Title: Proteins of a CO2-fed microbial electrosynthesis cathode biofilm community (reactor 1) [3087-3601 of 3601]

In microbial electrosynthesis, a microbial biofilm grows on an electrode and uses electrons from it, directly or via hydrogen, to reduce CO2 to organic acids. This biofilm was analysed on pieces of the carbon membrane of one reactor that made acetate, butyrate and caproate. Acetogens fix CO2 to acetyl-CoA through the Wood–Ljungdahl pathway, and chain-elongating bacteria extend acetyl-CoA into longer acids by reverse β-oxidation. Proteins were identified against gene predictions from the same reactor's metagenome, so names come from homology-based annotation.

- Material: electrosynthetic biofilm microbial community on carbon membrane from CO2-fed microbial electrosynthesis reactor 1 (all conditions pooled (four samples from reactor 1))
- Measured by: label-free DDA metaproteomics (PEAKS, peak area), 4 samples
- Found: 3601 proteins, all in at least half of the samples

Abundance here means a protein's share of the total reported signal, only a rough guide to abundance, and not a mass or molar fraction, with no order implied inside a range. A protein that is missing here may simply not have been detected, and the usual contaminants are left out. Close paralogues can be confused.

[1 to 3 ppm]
- AGIHAKBB_00386, Xylose isomerase
- AGIHAKBB_01008, Dihydroxy-acid dehydratase
- AGIHAKBB_01356, Quinone oxidoreductase 2
- AGIHAKBB_02604, Aminopeptidase N
- AGIHAKBB_05211, putative protein
- AGIHAKBB_06039, 50S ribosomal protein L11
- AGIHAKBB_06237, ATP-dependent zinc metalloprotease FtsH 4
- AGIHAKBB_09647, Pyruvate phosphate dikinase
- AGIHAKBB_101084, hypothetical protein
- AGIHAKBB_102647, hypothetical protein
- AGIHAKBB_102810, hypothetical protein
- AGIHAKBB_102859, hypothetical protein
- AGIHAKBB_103166, hypothetical protein
- AGIHAKBB_105307, D-proline reductase subunit gamma
- AGIHAKBB_105528, hypothetical protein
- AGIHAKBB_109111, hypothetical protein
- AGIHAKBB_111207, TonB-dependent receptor P3
- AGIHAKBB_113452, Adenine phosphoribosyltransferase
- AGIHAKBB_11522, hypothetical protein
- AGIHAKBB_116241, Single-stranded DNA-binding protein
- AGIHAKBB_118196, NADPH-dependent oxidoreductase
- AGIHAKBB_118913, Nitric oxide reductase
- AGIHAKBB_14551, putative protein
- AGIHAKBB_15064, Methyl-accepting chemotaxis protein PctC
- AGIHAKBB_16024, Phosphoenolpyruvate carboxykinase
- AGIHAKBB_17448, Ribonuclease Y
- AGIHAKBB_17461, Phosphoribosylformylglycinamidine cyclo-ligase
- AGIHAKBB_17534, Acetoin:2 6-dichlorophenolindophenol oxidoreductase subunit alpha
- AGIHAKBB_17598, hypothetical protein
- AGIHAKBB_17798, Cytosol non-specific dipeptidase
- AGIHAKBB_17834, Glutamine synthetase
- AGIHAKBB_19296, TonB-dependent receptor P26
- AGIHAKBB_19545, Arginine transport ATP-binding protein ArtM
- AGIHAKBB_19650, DegV domain-containing protein
- AGIHAKBB_19928, Porphobilinogen deaminase
- AGIHAKBB_20144, Aldehyde-alcohol dehydrogenase
- AGIHAKBB_20152, dITP/XTP pyrophosphatase
- AGIHAKBB_20240, hypothetical protein
- AGIHAKBB_21080, Histidine ammonia-lyase
- AGIHAKBB_21317, hypothetical protein
- AGIHAKBB_23658, putative protein YxeI
- AGIHAKBB_23834, ATP-dependent zinc metalloprotease FtsH
- AGIHAKBB_24020, putative adenylyltransferase/sulfurtransferase MoeZ
- AGIHAKBB_24084, hypothetical protein
- AGIHAKBB_24102, Vitamin B12 import ATP-binding protein BtuD
- AGIHAKBB_24181, hypothetical protein
- AGIHAKBB_24567, hypothetical protein
- AGIHAKBB_25879, Protein/nucleic acid deglycase 3
- AGIHAKBB_26383, Serine hydroxymethyltransferase
- AGIHAKBB_28217, hypothetical protein
- AGIHAKBB_28510, hypothetical protein
- AGIHAKBB_28574, Metalloprotease TldD
- AGIHAKBB_30538, hypothetical protein
- AGIHAKBB_32326, Glyceraldehyde-3-phosphate dehydrogenase A
- AGIHAKBB_34270, TonB-dependent receptor P3
- AGIHAKBB_34296, Elongation factor Tu
- AGIHAKBB_35460, hypothetical protein
- AGIHAKBB_36243, hypothetical protein
- AGIHAKBB_37474, FMN reductase
- AGIHAKBB_38131, Single-stranded DNA-binding protein
- AGIHAKBB_38806, Molybdate-binding protein ModA
- AGIHAKBB_39552, Succinyl-diaminopimelate desuccinylase
- AGIHAKBB_40361, hypothetical protein
- AGIHAKBB_41042, Transaldolase
- AGIHAKBB_41668, hypothetical protein
- AGIHAKBB_41838, TonB-dependent receptor P3
- AGIHAKBB_43100, Catalase
- AGIHAKBB_45244, Glycine cleavage system H protein
- AGIHAKBB_46974, putative protein
- AGIHAKBB_53569, putative protein
- AGIHAKBB_56701, hypothetical protein
- AGIHAKBB_62971, hypothetical protein
- AGIHAKBB_63004, NAD-dependent methanol dehydrogenase
- AGIHAKBB_63502, N-acetyl-gamma-glutamyl-phosphate reductase
- AGIHAKBB_64220, Acetylornithine/succinyldiaminopimelate aminotransferase
- AGIHAKBB_65402, UTP--glucose-1-phosphate uridylyltransferase
- AGIHAKBB_65695, hypothetical protein
- AGIHAKBB_65784, Pyrroline-5-carboxylate reductase
- AGIHAKBB_66715, Orotidine 5'-phosphate decarboxylase
- AGIHAKBB_67188, FAD:protein FMN transferase
- AGIHAKBB_67289, Thioredoxin reductase
- AGIHAKBB_67405, Glycerol dehydrogenase
- AGIHAKBB_67873, hypothetical protein
- AGIHAKBB_68486, Molybdate-binding protein ModA
- AGIHAKBB_68711, Methyl-accepting chemotaxis protein McpB
- AGIHAKBB_69472, hypothetical protein
- AGIHAKBB_69597, RNA polymerase sigma factor SigA
- AGIHAKBB_69694, hypothetical protein
- AGIHAKBB_70652, hypothetical protein
- AGIHAKBB_73237, Glyceraldehyde-3-phosphate dehydrogenase A
- AGIHAKBB_73453, 2 3-diketo-L-gulonate-binding periplasmic protein YiaO
- AGIHAKBB_76735, Trans-2-decenoyl-[acyl-carrier-protein] isomerase
- AGIHAKBB_79244, 3-isopropylmalate dehydrogenase
- AGIHAKBB_80527, Elongation factor Tu
- AGIHAKBB_82610, Fructose-bisphosphate aldolase
- AGIHAKBB_83142, Inositol 2-dehydrogenase/D-chiro-inositol 3-dehydrogenase
- AGIHAKBB_85772, hypothetical protein
- AGIHAKBB_87965, Chaperone SurA
- AGIHAKBB_88013, 30S ribosomal protein S2
- AGIHAKBB_88220, hypothetical protein
- AGIHAKBB_88397, hypothetical protein
- AGIHAKBB_88579, hypothetical protein
- AGIHAKBB_90065, hypothetical protein
- AGIHAKBB_90220, Bacterial non-heme ferritin
- AGIHAKBB_91463, hypothetical protein
- AGIHAKBB_91505, hypothetical protein
- AGIHAKBB_93912, 2-dehydro-3-deoxygluconokinase
- AGIHAKBB_95334, hypothetical protein
- AGIHAKBB_97972, putative protein
- AGIHAKBB_98046, ATP synthase subunit alpha
- AGIHAKBB_99574, Hydroxypyruvate reductase

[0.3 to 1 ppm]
- AGIHAKBB_00578, hypothetical protein
- AGIHAKBB_00970, hypothetical protein
- AGIHAKBB_02296, ATP synthase subunit delta
- AGIHAKBB_02320, hypothetical protein
- AGIHAKBB_02333, hypothetical protein
- AGIHAKBB_02352, hypothetical protein
- AGIHAKBB_02446, hypothetical protein
- AGIHAKBB_02502, DNA-directed RNA polymerase subunit beta'
- AGIHAKBB_02540, NADH-quinone oxidoreductase subunit L
- AGIHAKBB_02833, Glutamine--fructose-6-phosphate aminotransferase [isomerizing]
- AGIHAKBB_02855, putative aminotransferase
- AGIHAKBB_03760, Branched-chain-amino-acid aminotransferase 2
- AGIHAKBB_04535, hypothetical protein
- AGIHAKBB_04906, Flagellar hook-associated protein 1
- AGIHAKBB_05119, hypothetical protein
- AGIHAKBB_05390, Imidazole glycerol phosphate synthase subunit HisF
- AGIHAKBB_05601, Sirohydrochlorin cobaltochelatase
- AGIHAKBB_05804, Threonine synthase
- AGIHAKBB_06024, Negative regulator of genetic competence ClpC/MecB
- AGIHAKBB_06072, Adenylate kinase
- AGIHAKBB_06076, 30S ribosomal protein S4
- AGIHAKBB_06139, 4-hydroxybutyryl-CoA dehydratase/vinylacetyl-CoA-Delta-isomerase
- AGIHAKBB_06777, Glutamate mutase sigma subunit
- AGIHAKBB_06805, Protein/nucleic acid deglycase 3
- AGIHAKBB_07094, Enolase
- AGIHAKBB_07322, Triosephosphate isomerase
- AGIHAKBB_07880, TonB-dependent receptor P26
- AGIHAKBB_09320, DNA-directed RNA polymerase subunit beta'
- AGIHAKBB_09918, Chaperone protein DnaK
- AGIHAKBB_100370, Alpha-L-rhamnosidase
- AGIHAKBB_100942, hypothetical protein
- AGIHAKBB_101079, Transketolase
- AGIHAKBB_10153, Aconitate/2-methylaconitate hydratase
- AGIHAKBB_102389, Quinone reductase
- AGIHAKBB_102534, SusD-like protein P38
- AGIHAKBB_102672, hypothetical protein
- AGIHAKBB_102791, Pyruvate phosphate dikinase
- AGIHAKBB_102892, hypothetical protein
- AGIHAKBB_103091, Single-stranded DNA-binding protein
- AGIHAKBB_103240, putative oxidoreductase UxuB
- AGIHAKBB_103318, Superoxide dismutase
- AGIHAKBB_103742, hypothetical protein
- AGIHAKBB_104730, Purine nucleoside phosphorylase 1
- AGIHAKBB_10503, hypothetical protein
- AGIHAKBB_105140, Ornithine carbamoyltransferase
- AGIHAKBB_106349, Elongation factor Tu
- AGIHAKBB_106832, Glucokinase
- AGIHAKBB_107157, Acetate kinase
- AGIHAKBB_10848, Sec translocon accessory complex subunit YajC
- AGIHAKBB_108997, Pyruvate phosphate dikinase
- AGIHAKBB_109603, hypothetical protein
- AGIHAKBB_110835, GMP synthase [glutamine-hydrolyzing]
- AGIHAKBB_111206, SusD-like protein P2
- AGIHAKBB_112517, hypothetical protein
- AGIHAKBB_112690, Transketolase
- AGIHAKBB_113554, Chaperone protein ClpB
- AGIHAKBB_113568, L-allo-threonine aldolase
- AGIHAKBB_114044, TonB-dependent receptor P3
- AGIHAKBB_114234, Transketolase
- AGIHAKBB_114421, NAD(P)-specific glutamate dehydrogenase
- AGIHAKBB_114510, hypothetical protein
- AGIHAKBB_115228, Putative oxidoreductase YgfK
- AGIHAKBB_115860, hypothetical protein
- AGIHAKBB_11636, Pyruvate:ferredoxin oxidoreductase
- AGIHAKBB_116556, hypothetical protein
- AGIHAKBB_118373, 2-oxoglutarate oxidoreductase subunit KorB
- AGIHAKBB_119468, putative oxidoreductase UxuB
- AGIHAKBB_119479, TonB-dependent receptor P3
- AGIHAKBB_12006, hypothetical protein
- AGIHAKBB_12212, hypothetical protein
- AGIHAKBB_12236, Pyruvate phosphate dikinase
- AGIHAKBB_12312, Chaperone protein DnaK
- AGIHAKBB_12425, Lon protease
- AGIHAKBB_12529, DNA-directed RNA polymerase subunit beta
- AGIHAKBB_12772, hypothetical protein
- AGIHAKBB_12791, Pyruvate:ferredoxin oxidoreductase
- AGIHAKBB_13752, Corrinoid/iron-sulfur protein large subunit
- AGIHAKBB_15214, hypothetical protein
- AGIHAKBB_15254, hypothetical protein
- AGIHAKBB_15335, Chaperone protein ClpB 1
- AGIHAKBB_15713, DNA-binding protein HU-beta
- AGIHAKBB_15769, Fructose-bisphosphate aldolase
- AGIHAKBB_15869, DNA-directed RNA polymerase subunit beta
- AGIHAKBB_16118, Putative xanthine dehydrogenase molybdenum-binding subunit XdhA
- AGIHAKBB_17030, 60 kDa chaperonin
- AGIHAKBB_17209, DNA-directed RNA polymerase subunit beta
- AGIHAKBB_17305, Transcriptional regulatory protein WalR
- AGIHAKBB_17664, Propionyl-CoA carboxylase beta chain
- AGIHAKBB_17729, Pyrophosphate--fructose 6-phosphate 1-phosphotransferase
- AGIHAKBB_17787, Chaperone protein DnaK
- AGIHAKBB_17803, Enolase
- AGIHAKBB_17866, Purine nucleoside phosphorylase 1
- AGIHAKBB_17880, Catalase
- AGIHAKBB_18222, RNA polymerase sigma factor SigA
- AGIHAKBB_18237, Phosphoserine aminotransferase
- AGIHAKBB_18247, Alpha-L-rhamnosidase
- AGIHAKBB_18310, hypothetical protein
- AGIHAKBB_18703, Transketolase
- AGIHAKBB_18726, hypothetical protein
- AGIHAKBB_18737, Response regulator MprA
- AGIHAKBB_18893, Chaperone protein ClpB 1
- AGIHAKBB_18976, DNA protection during starvation protein
- AGIHAKBB_19604, Type II secretion system protein F
- AGIHAKBB_20042, 3' 5'-cyclic adenosine monophosphate phosphodiesterase CpdA
- AGIHAKBB_20468, Leu/Ile/Val-binding protein
- AGIHAKBB_23185, Thiamine-monophosphate kinase
- AGIHAKBB_23399, Corrinoid/iron-sulfur protein large subunit
- AGIHAKBB_23635, hypothetical protein
- AGIHAKBB_23736, hypothetical protein
- AGIHAKBB_23823, hypothetical protein
- AGIHAKBB_24163, Threonine synthase
- AGIHAKBB_24195, Glutamine--fructose-6-phosphate aminotransferase [isomerizing]
- AGIHAKBB_24217, hypothetical protein
- AGIHAKBB_24224, Lon protease
- AGIHAKBB_24288, hypothetical protein
- AGIHAKBB_25323, Acetate kinase
- AGIHAKBB_25698, putative oxidoreductase YdgJ
- AGIHAKBB_26095, Methylmalonyl-CoA mutase large subunit
- AGIHAKBB_26514, hypothetical protein
- AGIHAKBB_28035, 2 3-dimethylmalate dehydratase small subunit
- AGIHAKBB_28129, Lysine--tRNA ligase
- AGIHAKBB_28429, 2-oxoglutarate oxidoreductase subunit KorA
- AGIHAKBB_28446, DNA-directed RNA polymerase subunit beta
- AGIHAKBB_28448, DNA-directed RNA polymerase subunit beta'
- AGIHAKBB_28570, hypothetical protein
- AGIHAKBB_29227, Inositol 2-dehydrogenase/D-chiro-inositol 3-dehydrogenase
- AGIHAKBB_29981, Alpha-L-rhamnosidase
- AGIHAKBB_30052, Protein/nucleic acid deglycase 3
- AGIHAKBB_30283, RNA polymerase sigma factor SigA
- AGIHAKBB_30419, hypothetical protein
- AGIHAKBB_30490, hypothetical protein
- AGIHAKBB_30886, hypothetical protein
- AGIHAKBB_31599, 2-oxoglutarate carboxylase large subunit
- AGIHAKBB_31705, TonB-dependent receptor P26
- AGIHAKBB_33586, hypothetical protein
- AGIHAKBB_33795, Polyribonucleotide nucleotidyltransferase
- AGIHAKBB_34531, ATP synthase subunit alpha
- AGIHAKBB_36033, hypothetical protein
- AGIHAKBB_36210, hypothetical protein
- AGIHAKBB_36518, 4-hydroxybutyryl-CoA dehydratase/vinylacetyl-CoA-Delta-isomerase
- AGIHAKBB_36522, Pyruvate:ferredoxin oxidoreductase
- AGIHAKBB_36595, Bacterial non-heme ferritin
- AGIHAKBB_37040, Peptide deformylase
- AGIHAKBB_37081, Ribosome-recycling factor
- AGIHAKBB_37084, 30S ribosomal protein S2
- AGIHAKBB_37433, Chemotaxis protein CheA
- AGIHAKBB_37519, Bifunctional purine biosynthesis protein PurH
- AGIHAKBB_37566, Pyruvate phosphate dikinase
- AGIHAKBB_38368, NADP-specific glutamate dehydrogenase
- AGIHAKBB_38414, hypothetical protein
- AGIHAKBB_39529, RNA polymerase sigma factor SigA
- AGIHAKBB_40145, Serine hydroxymethyltransferase
- AGIHAKBB_40259, Pyruvate phosphate dikinase
- AGIHAKBB_40428, Peptidase T
- AGIHAKBB_40557, Propionyl-CoA carboxylase beta chain
- AGIHAKBB_40594, hypothetical protein
- AGIHAKBB_40604, 60 kDa chaperonin
- AGIHAKBB_41001, TonB-dependent receptor P39
- AGIHAKBB_41158, hypothetical protein
- AGIHAKBB_41431, hypothetical protein
- AGIHAKBB_42159, hypothetical protein
- AGIHAKBB_42254, Reverse rubrerythrin-1
- AGIHAKBB_42877, 60 kDa chaperonin
- AGIHAKBB_42927, Polyribonucleotide nucleotidyltransferase
- AGIHAKBB_46742, Thiol-disulfide oxidoreductase ResA
- AGIHAKBB_47845, Adenylate kinase
- AGIHAKBB_48201, NAD-specific glutamate dehydrogenase
- AGIHAKBB_48231, RNA polymerase sigma factor SigA
- AGIHAKBB_48695, putative protein
- AGIHAKBB_49309, Chaperone protein DnaK
- AGIHAKBB_50192, hypothetical protein
- AGIHAKBB_50358, hypothetical protein
- AGIHAKBB_52347, Phosphoenolpyruvate carboxykinase
- AGIHAKBB_54427, Methionine--tRNA ligase
- AGIHAKBB_54778, Oligopeptide transport system permease protein OppC
- AGIHAKBB_55074, hypothetical protein
- AGIHAKBB_55731, 6 7-dimethyl-8-ribityllumazine synthase
- AGIHAKBB_56534, hypothetical protein
- AGIHAKBB_56833, Erythritol/L-threitol-binding protein
- AGIHAKBB_57113, Elongation factor Tu
- AGIHAKBB_57306, NAD-specific glutamate dehydrogenase
- AGIHAKBB_57416, L-cysteate sulfo-lyase
- AGIHAKBB_57937, Methylmalonyl-CoA mutase large subunit
- AGIHAKBB_58041, hypothetical protein
- AGIHAKBB_58360, Putative carbamoyltransferase YgeW
- AGIHAKBB_59064, Ornithine carbamoyltransferase
- AGIHAKBB_59637, Pyrophosphate--fructose 6-phosphate 1-phosphotransferase
- AGIHAKBB_59705, Chaperone protein DnaK
- AGIHAKBB_59725, Enolase
- AGIHAKBB_59875, Thiamine-binding periplasmic protein
- AGIHAKBB_59914, Elongation factor Tu
- AGIHAKBB_59924, Chaperone protein DnaK
- AGIHAKBB_60067, Formate--tetrahydrofolate ligase
- AGIHAKBB_62272, RNA polymerase sigma factor SigA
- AGIHAKBB_63104, hypothetical protein
- AGIHAKBB_63534, hypothetical protein
- AGIHAKBB_64029, Histidinol-phosphatase
- AGIHAKBB_64224, Polyphosphate:AMP phosphotransferase
- AGIHAKBB_64940, Alanine--tRNA ligase
- AGIHAKBB_65403, UDP-glucose 6-dehydrogenase
- AGIHAKBB_65704, hypothetical protein
- AGIHAKBB_65715, UDP-N-acetylglucosamine 1-carboxyvinyltransferase 2
- AGIHAKBB_65891, Pyridoxal 5'-phosphate synthase subunit PdxS
- AGIHAKBB_66711, hypothetical protein
- AGIHAKBB_66750, 2 3-dimethylmalate dehydratase small subunit
- AGIHAKBB_67178, Porphobilinogen deaminase
- AGIHAKBB_67565, Single-stranded DNA-binding protein
- AGIHAKBB_67765, 3-hydroxybutyryl-CoA dehydrogenase
- AGIHAKBB_67937, hypothetical protein
- AGIHAKBB_68346, Corrinoid adenosyltransferase
- AGIHAKBB_68407, hypothetical protein
- AGIHAKBB_68629, Copper-exporting P-type ATPase
- AGIHAKBB_68678, Propanediol utilization protein PduB
- AGIHAKBB_68709, Chaperone protein dnaK2
- AGIHAKBB_68731, hypothetical protein
- AGIHAKBB_68987, Phosphate acetyltransferase
- AGIHAKBB_69252, Pyridinium-3 5-biscarboxylic acid mononucleotide synthase
- AGIHAKBB_69270, Cobalt-precorrin-4 C(11)-methyltransferase
- AGIHAKBB_69464, Protein RecA
- AGIHAKBB_69951, Phosphate-specific transport system accessory protein PhoU
- AGIHAKBB_69992, 2-hydroxy-3-oxopropionate reductase
- AGIHAKBB_70024, Aspartokinase
- AGIHAKBB_70127, V-type sodium ATPase subunit B
- AGIHAKBB_70555, RNA polymerase sigma factor SigA
- AGIHAKBB_71466, 6 7-dimethyl-8-ribityllumazine synthase
- AGIHAKBB_72148, Triosephosphate isomerase
- AGIHAKBB_72231, Elongation factor G 2
- AGIHAKBB_73670, Proteasome subunit beta
- AGIHAKBB_75231, hypothetical protein
- AGIHAKBB_75675, hypothetical protein
- AGIHAKBB_75771, Glutathione-binding protein GsiB
- AGIHAKBB_77004, 30S ribosomal protein S8
- AGIHAKBB_77713, DNA-directed RNA polymerase subunit alpha
- AGIHAKBB_78707, Putative ABC transporter substrate-binding protein YesO
- AGIHAKBB_78972, Phosphoenolpyruvate carboxykinase (ATP)
- AGIHAKBB_79237, Leucine- isoleucine- valine- threonine- and alanine-binding protein
- AGIHAKBB_79257, hypothetical protein
- AGIHAKBB_80280, Aldehyde oxidoreductase
- AGIHAKBB_82876, Putative K(+)-stimulated pyrophosphate-energized sodium pump
- AGIHAKBB_83447, Propanediol utilization protein PduA
- AGIHAKBB_84154, hypothetical protein
- AGIHAKBB_84158, hypothetical protein
- AGIHAKBB_86191, putative lipoprotein YiaD
- AGIHAKBB_86815, Ribose-phosphate pyrophosphokinase
- AGIHAKBB_86986, Acyl carrier protein
- AGIHAKBB_87530, hypothetical protein
- AGIHAKBB_87968, hypothetical protein
- AGIHAKBB_88107, DNA-directed RNA polymerase subunit beta
- AGIHAKBB_88230, hypothetical protein
- AGIHAKBB_88569, hypothetical protein
- AGIHAKBB_88570, hypothetical protein
- AGIHAKBB_88685, RNA polymerase sigma factor SigA
- AGIHAKBB_89051, hypothetical protein
- AGIHAKBB_89083, hypothetical protein
- AGIHAKBB_89367, hypothetical protein
- AGIHAKBB_89499, RNA polymerase sigma factor SigA
- AGIHAKBB_91237, Response regulator MprA
- AGIHAKBB_91607, putative protein
- AGIHAKBB_92324, Chaperone protein ClpB 1
- AGIHAKBB_92592, putative protein
- AGIHAKBB_93615, Putative K(+)-stimulated pyrophosphate-energized sodium pump
- AGIHAKBB_94570, Membrane lipoprotein TmpC
- AGIHAKBB_95781, hypothetical protein
- AGIHAKBB_96937, Cytosol non-specific dipeptidase
- AGIHAKBB_96958, TonB-dependent receptor P26
- AGIHAKBB_97066, DNA-directed RNA polymerase subunit beta
- AGIHAKBB_97909, Glutaconyl-CoA decarboxylase subunit alpha
- AGIHAKBB_98320, hypothetical protein
- AGIHAKBB_99330, hypothetical protein

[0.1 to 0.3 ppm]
- AGIHAKBB_00793, Proline iminopeptidase
- AGIHAKBB_02375, Protein translocase subunit SecA 1
- AGIHAKBB_02483, 30S ribosomal protein S3
- AGIHAKBB_02545, NADH-quinone oxidoreductase subunit G
- AGIHAKBB_03777, Putative ABC transporter substrate-binding protein YesO
- AGIHAKBB_03911, hypothetical protein
- AGIHAKBB_04505, Oligopeptide transport system permease protein OppC
- AGIHAKBB_05387, Imidazoleglycerol-phosphate dehydratase
- AGIHAKBB_06054, 50S ribosomal protein L2
- AGIHAKBB_08659, Catalase
- AGIHAKBB_100038, Glucose-6-phosphate isomerase
- AGIHAKBB_100907, Peptidase T
- AGIHAKBB_10130, hypothetical protein
- AGIHAKBB_101469, NAD-specific glutamate dehydrogenase
- AGIHAKBB_102485, Chaperone protein HtpG
- AGIHAKBB_102921, hypothetical protein
- AGIHAKBB_105205, Chaperone protein HtpG
- AGIHAKBB_105305, D-proline reductase proprotein PrdA
- AGIHAKBB_105903, Glycine cleavage system H protein
- AGIHAKBB_106306, ATP synthase subunit beta
- AGIHAKBB_107145, TonB-dependent receptor P3
- AGIHAKBB_107375, Malate dehydrogenase
- AGIHAKBB_108085, L-fucose isomerase
- AGIHAKBB_110933, Urocanate hydratase
- AGIHAKBB_113142, Butyrate kinase 2
- AGIHAKBB_113356, Corrinoid adenosyltransferase
- AGIHAKBB_117577, Phosphoglycerate kinase
- AGIHAKBB_118372, hypothetical protein
- AGIHAKBB_12788, Protease 4
- AGIHAKBB_16788, Glycine cleavage system H protein
- AGIHAKBB_16907, Protein/nucleic acid deglycase 2
- AGIHAKBB_17693, Acyl-CoA dehydrogenase short-chain specific
- AGIHAKBB_18661, 60 kDa chaperonin
- AGIHAKBB_19284, Glycine cleavage system H protein
- AGIHAKBB_20178, hypothetical protein
- AGIHAKBB_20483, Elongation factor G
- AGIHAKBB_21087, hypothetical protein
- AGIHAKBB_21443, Protein translocase subunit SecD
- AGIHAKBB_22145, L-rhamnose isomerase
- AGIHAKBB_23358, hypothetical protein
- AGIHAKBB_24228, Hydroxymethylglutaryl-CoA synthase
- AGIHAKBB_24275, NADP-specific glutamate dehydrogenase
- AGIHAKBB_25531, Chaperone protein HtpG
- AGIHAKBB_28071, Isoleucine--tRNA ligase
- AGIHAKBB_28303, Oxaloacetate decarboxylase alpha chain
- AGIHAKBB_28319, Metalloprotease PmbA
- AGIHAKBB_31010, hypothetical protein
- AGIHAKBB_31508, NADP-dependent malic enzyme
- AGIHAKBB_31531, Leu/Ile/Val-binding protein
- AGIHAKBB_32568, Threonine--tRNA ligase 1
- AGIHAKBB_34444, putative ABC transporter ATP-binding protein YejF
- AGIHAKBB_34717, Chaperone protein HtpG
- AGIHAKBB_35734, TonB-dependent receptor SusC
- AGIHAKBB_36884, Leucine- isoleucine- valine- threonine- and alanine-binding protein
- AGIHAKBB_37099, Signal recognition particle protein
- AGIHAKBB_39648, Fumarate reductase iron-sulfur subunit
- AGIHAKBB_40117, Pyruvate:ferredoxin oxidoreductase
- AGIHAKBB_40431, Elongation factor G
- AGIHAKBB_40506, Chaperone protein HtpG
- AGIHAKBB_41648, 4-hydroxybutyryl-CoA dehydratase/vinylacetyl-CoA-Delta-isomerase
- AGIHAKBB_43047, Formate--tetrahydrofolate ligase
- AGIHAKBB_44468, Glycine cleavage system H protein
- AGIHAKBB_47518, Na(+)-translocating ferredoxin:NAD(+) oxidoreductase complex subunit D
- AGIHAKBB_56181, Response regulator MprA
- AGIHAKBB_57970, hypothetical protein
- AGIHAKBB_58141, Chaperone protein HtpG
- AGIHAKBB_59566, SusD-like protein P38
- AGIHAKBB_60314, Superoxide dismutase
- AGIHAKBB_60402, 50S ribosomal protein L7/L12
- AGIHAKBB_61090, TonB-dependent receptor SusC
- AGIHAKBB_63039, Uracil phosphoribosyltransferase
- AGIHAKBB_64122, Acyl carrier protein
- AGIHAKBB_66885, Acetolactate synthase large subunit
- AGIHAKBB_67008, Methyl-accepting chemotaxis protein 4
- AGIHAKBB_67332, Phenylacetate-coenzyme A ligase
- AGIHAKBB_67676, hypothetical protein
- AGIHAKBB_67690, Chaperone protein ClpB
- AGIHAKBB_67753, hypothetical protein
- AGIHAKBB_68997, 3-octaprenyl-4-hydroxybenzoate carboxy-lyase
- AGIHAKBB_69409, CheY-P phosphatase CheC
- AGIHAKBB_69687, Iron-sulfur cluster assembly scaffold protein IscU
- AGIHAKBB_69960, hypothetical protein
- AGIHAKBB_70498, hypothetical protein
- AGIHAKBB_74753, Enolase
- AGIHAKBB_80883, hypothetical protein
- AGIHAKBB_81182, 4-hydroxy-tetrahydrodipicolinate synthase
- AGIHAKBB_83046, Peptide transporter CstA
- AGIHAKBB_83543, Protein/nucleic acid deglycase 3
- AGIHAKBB_83780, hypothetical protein
- AGIHAKBB_84254, hypothetical protein
- AGIHAKBB_89069, TonB-dependent receptor P26
- AGIHAKBB_90746, TonB-dependent receptor P26
- AGIHAKBB_92837, 2-oxoglutarate oxidoreductase subunit KorB
- AGIHAKBB_93852, Phage shock protein A
- AGIHAKBB_94617, Chaperone protein HtpG
- AGIHAKBB_99569, Chaperone protein HtpG
- AGIHAKBB_99776, hypothetical protein

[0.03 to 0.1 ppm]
- AGIHAKBB_01090, PEP-dependent dihydroxyacetone kinase dihydroxyacetone-binding subunit DhaK
- AGIHAKBB_02812, 10 kDa chaperonin
- AGIHAKBB_102032, hypothetical protein
- AGIHAKBB_107811, hypothetical protein
- AGIHAKBB_109744, hypothetical protein
- AGIHAKBB_113632, Trigger factor
- AGIHAKBB_115220, Formate--tetrahydrofolate ligase
- AGIHAKBB_115843, hypothetical protein
- AGIHAKBB_12709, Protein LemA
- AGIHAKBB_17210, DNA-directed RNA polymerase subunit beta'
- AGIHAKBB_22151, Dihydrolipoyl dehydrogenase
- AGIHAKBB_22647, Thiol-disulfide oxidoreductase ResA
- AGIHAKBB_23818, Delta-aminolevulinic acid dehydratase
- AGIHAKBB_24560, hypothetical protein
- AGIHAKBB_30018, Dihydrolipoyl dehydrogenase
- AGIHAKBB_33115, hypothetical protein
- AGIHAKBB_35307, Phage shock protein A
- AGIHAKBB_35791, hypothetical protein
- AGIHAKBB_39888, L-erythro-3 5-diaminohexanoate dehydrogenase
- AGIHAKBB_41401, Glutamate formimidoyltransferase
- AGIHAKBB_41662, 1-pyrroline-5-carboxylate dehydrogenase 2
- AGIHAKBB_41671, Protease 4
- AGIHAKBB_46719, hypothetical protein
- AGIHAKBB_49795, Elongation factor G
- AGIHAKBB_50738, Propanediol utilization protein PduA
- AGIHAKBB_52839, Pyruvate phosphate dikinase
- AGIHAKBB_56975, TonB-dependent receptor SusC
- AGIHAKBB_65904, Thioredoxin C-1
- AGIHAKBB_71751, Methyl-accepting chemotaxis protein PctB
- AGIHAKBB_83144, Hydroxylamine reductase
- AGIHAKBB_89741, hypothetical protein
- AGIHAKBB_92572, K(+)-insensitive pyrophosphate-energized proton pump

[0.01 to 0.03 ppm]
- AGIHAKBB_01908, NAD(P) transhydrogenase subunit alpha
- AGIHAKBB_102675, Malate dehydrogenase
- AGIHAKBB_37668, hypothetical protein
- AGIHAKBB_64072, Anthranilate synthase component 1
- AGIHAKBB_74179, Acyl-CoA dehydrogenase short-chain specific
- AGIHAKBB_90781, Pyruvate:ferredoxin oxidoreductase